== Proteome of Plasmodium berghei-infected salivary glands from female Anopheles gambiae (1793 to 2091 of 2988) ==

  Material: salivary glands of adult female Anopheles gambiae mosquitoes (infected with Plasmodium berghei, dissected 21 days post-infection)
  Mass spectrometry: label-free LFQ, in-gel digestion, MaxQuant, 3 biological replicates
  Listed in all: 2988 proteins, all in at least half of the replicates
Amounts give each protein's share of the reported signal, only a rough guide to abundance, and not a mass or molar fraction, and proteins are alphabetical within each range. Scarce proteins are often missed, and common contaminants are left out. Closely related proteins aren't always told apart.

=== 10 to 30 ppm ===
syntaxin-binding protein (AGAP000009); protein kinase (AGAP000070); Lipid storage droplets surface-binding protein 2 (AGAP000167); E3 ubiquitin-protein ligase (AGAP000171); HtrA serine peptidase 2 (AGAP000240); protein phosphatase 1H (AGAP000248); DnaJ-like protein subfamily C (AGAP000261); prostaglandin reductase 1, gene (AGAP000287); Rho-associated protein kinase (AGAP000406); unspecified product (AGAP000412); unspecified product (AGAP000454); 39S ribosomal protein L22, mitochondrial (AGAP000508); dipeptidase E (AGAP000513); 2-oxoglutarate dehydrogenase E1 component DHKTD1 (AGAP000551); mannosyl-oligosaccharide alpha-1,2-mannosidase (AGAP000558); spastic paraplegia 7 (AGAP000560); Arf-GAP with coiled-coil, ANK repeat and PH domain-containing protein (AGAP000563); dual specificity phosphatase (AGAP000617); histidyl-tRNA synthetase (AGAP000735); vacuole morphology and inheritance protein 14 (AGAP000770); unspecified product (AGAP000865); glutathione S-transferase theta class 2 (AGAP000888); unspecified product (AGAP000941); protein YIPF (AGAP000948); trafficking protein particle complex 1 (AGAP000995); saposin (AGAP001082).
N-terminal kinase-like protein (AGAP001091); Polymerase delta-interacting protein 2 (AGAP001153); 14.5 kDa salivary peptide (AGAP001174); nuclear pore complex protein Nup88 (AGAP001179); Plasma glutamate carboxypeptidase (AGAP001264); unspecified product (AGAP001287); unspecified product (AGAP001298); 39S ribosomal protein L20, mitochondrial (AGAP001311); golgi apparatus protein 1 (AGAP001320); solute carrier family 35 (UDP-galactose transporter), member B1 (AGAP001447); Leucine-rich repeat-containing protein 57 (AGAP001491); H/ACA ribonucleoprotein complex subunit (AGAP001529); 5-oxoprolinase (ATP-hydrolysing) (AGAP001606); ubiquitin conjugation factor E4 A (AGAP001681); AP-2 complex subunit sigma (AGAP001703); actin related protein 2/3 complex, subunit 3 (AGAP001712); ceramide synthetase (AGAP001761); unspecified product (AGAP001802); Ro ribonucleoprotein autoantigen (AGAP001871); unspecified product (AGAP001942); Uncharacterized protein CG12001 (AGAP001945); unspecified product (AGAP002038); U3 small nucleolar RNA-associated protein 15 (AGAP002088); unspecified product (AGAP002136); developmentally-regulated GTP-binding protein 2 (AGAP002185); unspecified product (AGAP002200).
unspecified product (AGAP002215); open rectifier potassium channel protein 1 (AGAP002224); splicing factor, arginine/serine-rich 12 (AGAP002265); ATP-binding cassette transporter (ABC transporter) family B member 1 (AGAP002278); unspecified product (AGAP002281); bud site selection protein 31 (AGAP002301); Pyrroline-5-carboxylate reductase (AGAP002308); N-acetylglucosamine-6-phosphate deacetylase (AGAP002347); vesicle transport protein GOT1B (AGAP002357); eukaryotic translation initiation factor 2A (AGAP002525); Nat13 protein (AGAP002568); serologically defined colon cancer antigen 1 (AGAP002680); arrestin domain containing 2 (AGAP002691); neural cell adhesion molecule (AGAP002802); COP9 signalosome complex subunit 5 (AGAP002880); structural maintenance of chromosome 1 (AGAP002947); Squamous cell carcinoma antigen recognized by T-cells 3 (AGAP002959); Argininosuccinate synthase (AGAP003015); cleavage stimulation factor subunit 3 (AGAP003019); Rwd domain-containing protein (AGAP003063); cytochrome P450 (AGAP003067); E3 ubiquitin-protein ligase NEDD4 (AGAP003133); Esterase AGAP003155 (AGAP003155); unspecified product (AGAP003206); 28S ribosomal protein S6, mitochondrial (AGAP003217); unspecified product (AGAP003402).
unspecified product (AGAP003437); unspecified product (AGAP003439); unspecified product (AGAP003457); oxysterol-binding protein (AGAP003484); nucleotide exchange factor SIL1 (AGAP003488); nuclear pore complex protein Nup133 (AGAP003503); cytochrome P450 (AGAP003522); cadherin-87A (AGAP003579); Protein arginine methyltransferase RmtB (AGAP003593); unspecified product (AGAP003612); methionyl aminopeptidase (AGAP003700); cyclin G-associated kinase (AGAP003715); annexin A4 (AGAP003720); unspecified product (AGAP003745); 39S ribosomal protein L51, mitochondrial (AGAP003770); conserved oligomeric Golgi complex subunit 2 (AGAP003824); proline-, glutamic acid- and leucine-rich protein 1 (AGAP003842); Alpha-1,3-glucosyltransferase (AGAP003928); casein kinase 1, gamma (AGAP003997); afadin (AGAP004039); 5-3 exoribonuclease 2 (AGAP004090); unspecified product (AGAP004143); unspecified product (AGAP004158); unspecified product (AGAP004210); unspecified product (AGAP004256); unspecified product (AGAP004297).
phosphopantothenate-cysteine ligase (AGAP004311); Dedicator of cytokinesis protein 1 (AGAP004320); unspecified product (AGAP004348); zinc finger protein (AGAP004417); 5-3 exoribonuclease 1 (AGAP004430); acid phosphatase (AGAP004591); unspecified product (AGAP004608); ATP synthase mitochondrial F1 complex assembly factor 1 (AGAP004641); unspecified product (AGAP004672); unspecified product (AGAP004689); THO complex subunit 5 (AGAP004746); ATP-dependent RNA helicase DDX1 (AGAP004765); V-type H+-transporting ATPase subunit G (AGAP004867); NCK-associated protein 1 (AGAP004946); unspecified product (AGAP005044); nucleoporin SEH1 (AGAP005174); nuclear pore complex protein Nup188 (AGAP005193); unspecified product (AGAP005550); unspecified product (AGAP005561); vacuolar protein sorting 51 (AGAP005584); tRNA pseudouridine13 synthase (AGAP005743); unspecified product (AGAP005882); unspecified product (AGAP005963); peroxisomal membrane protein 2 (AGAP006040); unspecified product (AGAP006082); unspecified product (AGAP006184).
polypeptide N-acetylglucosaminyltransferase (AGAP006254); fyn-related kinase (AGAP006270); unspecified product (AGAP006398); unspecified product (AGAP006460); unspecified product (AGAP006475); small calcium-binding mitochondrial carrier protein 3 (AGAP006508); unspecified product (AGAP006719); regulator of ribosome biosynthesis (AGAP006808); FACT complex subunit SPT16 (AGAP006817); transient receptor potential for cation channel (AGAP006825); elongator complex protein 2 (AGAP006889); unspecified product (AGAP006915); acetyl-coenzyme A transporter (AGAP006943); 28S ribosomal protein S34, mitochondrial (AGAP006953); CLIP-domain serine protease (AGAP006954); multiple PDZ domain protein (AGAP007108); cleavage and polyadenylation specificity factor subunit 5 (AGAP007242); unspecified product (AGAP007298); p70 ribosomal S6 kinase (AGAP007333); unspecified product (AGAP007375); C-type lysozyme (AGAP007386); peptidyl-prolyl isomerase H (cyclophilin H) (AGAP007392); unspecified product (AGAP007400); unspecified product (AGAP007440); unspecified product (AGAP007482); All-trans/9-cis (AGAP007572).
unspecified product (AGAP007584); septin 7 (AGAP007596); unspecified product (AGAP007618); WD repeat-containing protein 61 (AGAP007626); unspecified product (AGAP007632); mRNA turnover protein 4 (AGAP007644); mitochondrial folate transporter/carrier (AGAP007653); solute carrier family 17, member 5 (AGAP007732); unspecified product (AGAP007749); unspecified product (AGAP007765); unspecified product (AGAP007860); autophagy related TOR protein (Target of rapamycin) (AGAP007873); ribosome maturation protein SBDS (AGAP007882); ER membrane protein complex subunit 3 (AGAP007885); COX assembly mitochondrial protein (AGAP007922); unspecified product (AGAP007934); Thiamin pyrophosphokinase-related protein (AGAP007969); Hepatoma-derived GF (AGAP008006); programmed cell death 8 (apoptosis-inducing factor) (AGAP008044); Metaxin-2 (AGAP008150); phospholipid-translocating ATPase (AGAP008184); THO complex subunit 2 (AGAP008236); Ran GTPase-activating protein 1 (AGAP008267); unspecified product (AGAP008348); thioester-containing protein 2 (AGAP008366); mitochondrial transcription factor A (AGAP008499).
AMP-binding domain protein (AGAP008557); unspecified product (AGAP008614); phospholipase A-2-activating protein (AGAP008620); unspecified product (AGAP008633); zinc finger CCCH domain-containing protein 15 (AGAP008634); Maf-like protein yceF 1 (AGAP008707); non-lysosomal glucosylceramidase (AGAP008830); CYCLIN domain-containing protein (AGAP008969); unspecified product (AGAP008975); U3 small nucleolar RNA-associated protein 10 (AGAP009004); ATP-dependent Clp protease, protease subunit (AGAP009019); galactosylxylosylprotein 3-beta-galactosyltransferase (AGAP009175); unspecified product (AGAP009189); arylformamidase (AGAP009433); KH domain-containing protein (AGAP009496); mitochondrial import receptor subunit TOM70 (AGAP009497); piwi (AGAP009509); TOLL pathway signalling NF-kappaB Relish-like transcription factor (AGAP009515); Myotubularin related protein 2 (AGAP009563); unspecified product (AGAP009625); apoptosis inhibitor (AGAP009645); glutaminyl-peptide cyclotransferase (AGAP009673); Elongation factor G, mitochondrial (AGAP009737); glutaredoxin (AGAP009738); gamma-interferon-inducible lysosomal thiol reductase precursor (AGAP009747); proton-coupled amino acid transporter (AGAP009897).
ATP-dependent metalloprotease (AGAP009973); thioredoxin domain-containing protein (AGAP009997); Uncharacterized protein KIAA2013-like protein (AGAP010005); Protein MEMO1 (AGAP010011); unspecified product (AGAP010050); unspecified product (AGAP010051); hexosaminidase (AGAP010056); protein withered, carnitine O-palmitoyltransferase (AGAP010164); Protein bicaudal D homolog 2 (AGAP010206); Translocase of inner mitochondrial membrane 23 homolog (AGAP010210); DNA-directed RNA polymerase II subunit RPB3 (AGAP010321); unspecified product (AGAP010342); insulysin (AGAP010351); unspecified product (AGAP010380); unspecified product (AGAP010543); ATP-dependent RNA helicase DDX46/PRP5 (AGAP010656); SWI/SNF-related matrix-associated actin-dependent regulator of chromatin (AGAP010700); nuclear protein NHN1 (AGAP010800); solute carrier family 27 (fatty acid transporter), member 1/4 (AGAP010870); unspecified product (AGAP010877); unspecified product (AGAP011079); importin 9 (AGAP011156); aubergine (AGAP011204); galectin 5 (AGAP011287); unspecified product (AGAP011455); unspecified product (AGAP011547).
ADP-ribosylation factor-binding protein GGA (AGAP011568); unspecified product (AGAP011677); unspecified product (AGAP011717); unspecified product (AGAP011764); proteasome component ECM29 (AGAP011822); Nucleolar protein 4 (AGAP011884); Uroporphyrinogen decarboxylase (AGAP011895); Epoxide hydrolase (AGAP011972); chromodomain-helicase-DNA-binding protein 4 (AGAP012009); beta-adrenergic-receptor kinase (AGAP012026); lysophospholipase II (AGAP012126); 28S ribosomal protein S25, mitochondrial (AGAP012136); unspecified product (AGAP012183); NGG1 interacting factor 3-like protein (AGAP012228); unspecified product (AGAP012240); prophenoloxidase 5 (AGAP012616); mRNA-decapping enzyme 1B (AGAP012645); L-carnitine dehydrogenase (AGAP012657); carboxypeptidase A (AGAP013181); DNA-directed RNA polymerase subunit (AGAP028012); Leucine-rich immune protein (TM) (AGAP028028); unspecified product (AGAP028564); unspecified product (AGAP029130); unspecified product (AGAP029456); unspecified product (AGAP029588); unspecified product (AGAP029589).
putative GPCR class d orphan receptor 1 (AGAP029632); unspecified product (AGAP029738); NADH-ubiquinone oxidoreductase chain 4 (mt:ND4); T-complex protein 1 subunit zeta, putative (PBANKA_0107300) from Plasmodium berghei; proteasome subunit beta type-3, putative (PBANKA_0205400) from Plasmodium berghei; hexose transporter (PBANKA_0302500) from Plasmodium berghei; conserved Plasmodium protein, unknown function (PBANKA_0306600) from Plasmodium berghei; ATP-dependent RNA helicase UAP56, putative (PBANKA_0306800) from Plasmodium berghei; T-complex protein 1 subunit eta, putative (PBANKA_0406500) from Plasmodium berghei; ras-related protein RAB7, putative (PBANKA_0418200) from Plasmodium berghei; 60S ribosomal protein L30e, putative (PBANKA_0503600) from Plasmodium berghei; ubiquitin-like protein, putative (PBANKA_0711200) from Plasmodium berghei; RNA-binding protein musashi, putative (PBANKA_0817700) from Plasmodium berghei; nucleosome assembly protein (PBANKA_0819900) from Plasmodium berghei; dynamin-like protein, putative (PBANKA_0903600) from Plasmodium berghei; sporozoite surface protein essential for liver stage development (PBANKA_0910900) from Plasmodium berghei; casein kinase 1, putative (PBANKA_0912100) from Plasmodium berghei; protein disulfide-isomerase, putative (PBANKA_0914300) from Plasmodium berghei; heat shock protein 70, putative (PBANKA_0914400) from Plasmodium berghei; heat shock protein 90, putative (PBANKA_0929900) from Plasmodium berghei; glucose-6-phosphate isomerase, putative (PBANKA_1008800) from Plasmodium berghei; CCR4-associated factor 16, putative (PBANKA_1010800) from Plasmodium berghei; NADP-specific glutamate dehydrogenase, putative (PBANKA_1026200) from Plasmodium berghei; hexokinase, putative (PBANKA_1122900) from Plasmodium berghei; glutamate dehydrogenase, putative (PBANKA_1228200) from Plasmodium berghei; adenosylhomocysteinase, putative (PBANKA_1235600) from Plasmodium berghei.
proteasome subunit alpha type-1, putative (PBANKA_1301400) from Plasmodium berghei; vesicle-associated membrane protein, putative (PBANKA_1303700) from Plasmodium berghei; TRAP-like protein (PBANKA_1306500) from Plasmodium berghei; 26S proteasome regulatory subunit RPN2, putative (PBANKA_1329700) from Plasmodium berghei; 2-oxoisovalerate dehydrogenase subunit alpha, mitochondrial (PBANKA_1411100) from Plasmodium berghei; translocation protein SEC63, putative (PBANKA_1417300) from Plasmodium berghei; importin subunit beta, putative (PBANKA_1422400) from Plasmodium berghei; ATP-dependent RNA helicase DBP1, putative (PBANKA_1426900) from Plasmodium berghei; thrombospondin-related apical membrane protein (PBANKA_1433600) from Plasmodium berghei; raf kinase inhibitor, putative (PBANKA_1434900) from Plasmodium berghei; conserved Plasmodium protein, unknown function (PBANKA_1456700) from Plasmodium berghei; rhoptry neck protein 3, putative (PBANKA_1464900) from Plasmodium berghei; Sporozoite surface protein P36 (PBS36) from Plasmodium berghei.